== Lipid changes in human MDA-MB-468 breast cancer cells after 8 h in homocysteine medium (negative-ion LC-MS) ==

Methionine-dependent cancer cells such as the MDA-MB-468 breast cancer line fail to grow when methionine is replaced by homocysteine. The likely reason is that they cannot make enough of the methyl donor S-adenosylmethionine. Cells were moved from 100 µM methionine medium to 370 µM homocysteine medium for 8 hours and compared with cells harvested in methionine medium at the start. Lipids were measured by reversed-phase LC-QTOF mass spectrometry in negative ion mode.

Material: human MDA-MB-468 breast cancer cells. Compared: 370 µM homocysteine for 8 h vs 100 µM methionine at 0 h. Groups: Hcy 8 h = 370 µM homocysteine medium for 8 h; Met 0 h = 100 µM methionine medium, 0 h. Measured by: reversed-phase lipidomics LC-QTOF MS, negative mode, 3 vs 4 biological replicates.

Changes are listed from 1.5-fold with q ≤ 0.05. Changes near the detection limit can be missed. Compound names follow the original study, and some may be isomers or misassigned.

Of 113 compounds tested, 10 were higher and 4 lower in “Hcy 8 h” than in “Met 0 h”.

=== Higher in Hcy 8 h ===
Cer 36:1;O2: 3.6×, 3/3 agree, q=2e-09; Cer 38:1;O2: 2.4×, 3/3 agree, q=4e-08; Cer 39:1;O2: 2.2×, 3/3 agree, q=6e-06; Cer 32:1;O2: 1.9×, 3/3 agree, q=6e-06; Cer 34:1;O2: 1.9×, 3/3 agree, q=2e-06; Cer 40:2;O2: 1.6×, 3/3 agree, q=4e-05; PC P-36:4: 1.6×, 3/3 agree, q=6e-06; PC 38:4: 1.5×, 3/3 agree, q=1e-05; Cer 42:2;O2: 1.5×, 3/3 agree, q=0.0001; Cer 41:1;O2: 1.5×, 3/3 agree, q=2e-05.

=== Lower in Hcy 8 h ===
PI 16:0_16:0: 2×, 3/3 agree, q=0.0009; PG 34:2: 2×, 3/3 agree, q=5e-07; PG 34:1: 1.9×, 3/3 agree, q=1e-07; PI 32:1: 1.8×, 3/3 agree, q=6e-06.

Eight of the ten lipids that rise are ceramides spanning 32 to 42 carbons, pointing to broad ceramide accumulation. Falls are concentrated in shorter phosphatidylinositols and phosphatidylglycerols (PI 32:0, PI 32:1, PG 34:1, PG 34:2). The reference is time-zero cells, so medium exchange and time in culture are not separated from the effect of homocysteine.